== Proteins contributing to the low-molecular-weight ultrafiltrate of normal human gastric tissue [1-206 of 413] ==

Normal human stomach tissue was snap-frozen, powdered under liquid nitrogen and lysed in a strongly denaturing urea buffer. The lysate was passed through a series of 30, 10 and 3 kDa ultrafiltration membranes, and only the small material under 10 kDa was analysed by mass spectrometry. The aim was to enrich short, often unannotated micropeptides away from large conventional proteins, so the canonical proteins seen here are mainly identified from fragments and small species that passed the filters.

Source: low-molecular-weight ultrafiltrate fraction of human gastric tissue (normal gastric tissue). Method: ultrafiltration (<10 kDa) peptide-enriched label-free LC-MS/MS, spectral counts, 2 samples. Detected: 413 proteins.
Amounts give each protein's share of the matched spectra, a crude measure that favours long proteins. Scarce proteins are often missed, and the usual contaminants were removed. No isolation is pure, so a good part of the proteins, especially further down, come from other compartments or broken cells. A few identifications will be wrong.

ALB: 2%
ACTG1: 1.7%
DSP: 1.6%
UBA52: 1.4%
HBB: 1.2%
CALD1: 1.2%
EIF3A: 1.1%
TAGLN: 1%
HSP90B1: 0.99%
ATP5F1A: 0.94%
HBA1: 0.93%
LASP1: 0.81%
CYCS: 0.79%
EEF1A1: 0.76%
HSPD1: 0.76%
HSPE1: 0.74%
EZR: 0.68%
AHNAK: 0.66%
ATP5F1B: 0.6%
KRT8: 0.59%
TBCA: 0.58%
HSPA5: 0.58%
LIMA1: 0.56%
LYZ: 0.56%
PDIA3: 0.56%
HSPA1A: 0.56%
PPIB: 0.55%
PGA3: 0.48%
EEF2: 0.48%
LMNA: 0.47%
TLN1: 0.47%
TNKS1BP1: 0.46%
HSPB1: 0.46%
ANXA2: 0.46%
P4HB: 0.46%
H4C1: 0.45%
JUP: 0.44%
HNRNPK: 0.44%
COL6A3: 0.43%
VIM: 0.43%
HMGB1: 0.42%
DBNL: 0.42%
CA2: 0.42%
HNRNPA2B1: 0.42%
SNX2: 0.4%
CKB: 0.38%
HSP90AA1: 0.38%
RPL35: 0.36%
ATP5F1D: 0.36%
GAPDH: 0.36%
H2BC5: 0.36%
YWHAZ: 0.36%
TAGLN2: 0.35%
COTL1: 0.34%
FKBP1A: 0.34%
PPIA: 0.34%
AK3: 0.34%
TPM4: 0.33%
CFL1: 0.32%
THRAP3: 0.32%
TMA7: 0.32%
TUFM: 0.32%
NEDD8: 0.32%
RPL26: 0.32%
HDLBP: 0.32%
IDH2: 0.32%
PEBP1: 0.32%
ANXA5: 0.31%
NONO: 0.3%
TPI1: 0.3%
PCBP1: 0.3%
IGHA1: 0.3%
H3-3A: 0.3%
TUBA1A: 0.3%
VCL: 0.29%
ANXA6: 0.29%
SYNPO2: 0.28%
CTTN: 0.28%
RPL13: 0.28%
GOT2: 0.28%
CALR: 0.28%
FLNA: 0.28%
RPS18: 0.28%
DBI: 0.26%
SUMO2: 0.26%
LMO7: 0.26%
PFN1: 0.26%
MYL6: 0.26%
AGR2: 0.26%
TXNDC17: 0.26%
FGA: 0.26%
NCL: 0.26%
PGK1: 0.26%
LIPF: 0.25%
HNRNPA1: 0.24%
PDAP1: 0.24%
CCDC47: 0.24%
DYNC1I2: 0.24%
TUBB4B: 0.24%
SERBP1: 0.24%
ALDH6A1: 0.24%
IGHG2: 0.24%
CALM1: 0.24%
RPL31: 0.24%
FABP5: 0.24%
RPL7A: 0.24%
ACTA1: 0.24%
HNRNPM: 0.24%
ENO1: 0.24%
SLC25A5: 0.24%
CCT2: 0.24%
ALDOA: 0.22%
HNRNPU: 0.22%
MDH2: 0.22%
EIF4B: 0.22%
YWHAB: 0.22%
ATP1A1: 0.22%
RPL23A: 0.22%
ATP4A: 0.22%
GANAB: 0.22%
KRT19: 0.22%
MPO: 0.21%
RRBP1: 0.21%
TJP2: 0.2%
SH3BGRL: 0.2%
PHB2: 0.2%
AKR1C1: 0.2%
FUBP1: 0.2%
RPL36AL: 0.2%
SFPQ: 0.2%
U2AF2: 0.2%
CCT6A: 0.2%
NME2P1: 0.2%
RPL4: 0.2%
H2AC4: 0.2%
DYNC1H1: 0.19%
PLEC: 0.19%
COX6B1: 0.18%
TMSB10: 0.18%
NHERF1: 0.18%
RPS6: 0.18%
RPL12: 0.18%
ATP5PD: 0.18%
TMSB4X: 0.18%
ATP5IF1: 0.18%
LAD1: 0.18%
MCCC1: 0.18%
HP: 0.18%
SRP14: 0.18%
SLC4A2: 0.18%
COX5B: 0.18%
HSPA8: 0.18%
SOD2: 0.18%
CAPZA2: 0.18%
MANF: 0.18%
P0DOX8 Immunoglobulin lambda-1 light chain: 0.18%
RPS25: 0.18%
GFUS: 0.18%
COX4I1: 0.18%
RPL22: 0.18%
RBMX: 0.18%
ANXA1: 0.18%
TPT1: 0.18%
RPSA2: 0.18%
ERP29: 0.17%
PRKCSH: 0.17%
SERPINA1: 0.17%
HNRNPD: 0.16%
CA1: 0.16%
HSD17B4: 0.16%
EIF4A1: 0.16%
GPI: 0.16%
S100A6: 0.16%
AK2: 0.16%
NUCB1: 0.16%
RPS14: 0.16%
MSN: 0.16%
MTHFD1: 0.16%
MATR3: 0.16%
IQGAP1: 0.16%
TXNDC5: 0.16%
LGALS3: 0.16%
ANP32A: 0.16%
KRT18: 0.16%
FTH1: 0.14%
PGAM1: 0.14%
PDLIM1: 0.14%
YWHAG: 0.14%
ACAT1: 0.14%
CAVIN1: 0.14%
SUB1: 0.14%
SEPTIN7: 0.14%
STX12: 0.14%
PARP1: 0.14%
AKR7A3: 0.14%
HNRNPH1: 0.14%
CLINT1: 0.14%
PRDX1: 0.14%
ATP5PO: 0.14%
NDUFV2: 0.14%
GLO1: 0.14%
EFHD2: 0.14%
ACSL3: 0.12%
ARCN1: 0.12%
LMAN1: 0.12%
EIF4G1: 0.12%

Gastric epithelial markers such as pepsin A-3, lysozyme C, carbonic anhydrase 2 and keratin 8 sit alongside smooth muscle proteins such as caldesmon and transgelin from the stomach wall, while albumin and hemoglobin come from blood held in the tissue. Values are each protein's share of the spectral counts, not amounts. Very large proteins such as desmoplakin and AHNAK rank high, probably because their fragments reach the filtrate and long proteins yield more spectra, so the order reflects what passes the membrane and not the abundance of intact proteins in the tissue.